# Rattus norvegicus Cpb2 – Carboxypeptidase B2

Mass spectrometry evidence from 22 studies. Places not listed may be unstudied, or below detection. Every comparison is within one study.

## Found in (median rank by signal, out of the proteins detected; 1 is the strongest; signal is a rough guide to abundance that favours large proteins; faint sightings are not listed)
astrocytes [rank 360 of 3700 (1 study)]
blood plasma [rank 97 of 230 (3 studies, 67 to 130)]
cerebrospinal fluid [rank 180 of 730 (2 studies, 170 to 190)]
skin [rank 300 of 780 (1 study)]
left atrium [rank 1900 of 5600 (1 study)]
right atrium [rank 2000 of 5700 (1 study)]
heart left ventricle [rank 1800 of 3900 (1 study)]
urine [rank 1300 of 1900 (1 study)]
lung [rank 2600 of 7600 (2 studies, 2200 to 3000)]
right ventricle [rank 2400 of 5300 (1 study)]
left ventricle [rank 2400 of 5400 (1 study)]
heart [rank 2500 of 4400 (6 studies, 1100 to 3600)]
liver [rank 2900 of 5900 (2 studies, 2400 to 3400)]
kidney [rank 4200 of 7600 (2 studies, 3800 to 4700)]
neurointermediate lobe of pituitary [rank 4400 of 7400 (2 studies, 3900 to 4800)]

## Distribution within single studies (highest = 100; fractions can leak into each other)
lung 100, skeletal muscle 42, kidney 39

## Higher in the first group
doxorubicin vs saline — hearts of young Sprague-Dawley rats, males and females pooled — 3.3-fold (n=6)
4 h after 13.5 min ischemia-reperfusion vs early time point, without preconditioning — left ventricular myocardium of adult male Sprague-Dawley rats — 2.7-fold (n=8)
3 h after oleic acid vs before treatment — lung tissue of rats — 3.9-fold (n=3)
6 h after oleic acid vs before treatment — lung tissue of rats — 3.3-fold (n=3)

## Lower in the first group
ischemic preconditioning vs no preconditioning, 4 h after reperfusion from 13.5 min ischemia — left ventricular myocardium of adult male Sprague-Dawley rats — 2.1-fold (n=8)

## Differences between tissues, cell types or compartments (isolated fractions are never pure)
lung vs kidney — Rattus norvegicus — 2.4-fold higher (n=4)